CELE_T20D4.11, T20D4.11-like domain-containing protein, Caenorhabditis elegans

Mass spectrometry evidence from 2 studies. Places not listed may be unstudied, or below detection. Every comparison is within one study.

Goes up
- single whole adult Caenorhabditis elegans worms; adult day 10 vs adult day 5: 1.8x (n=10)
- whole adult Caenorhabditis elegans worms fed E. coli HT115; tif-1A RNAi vs control RNAi at adult day 12: 1.7x (n=5)
- whole adult Caenorhabditis elegans worms fed E. coli HT115; adult day 12 vs adult day 2, both control RNAi: 7.7x (n=5)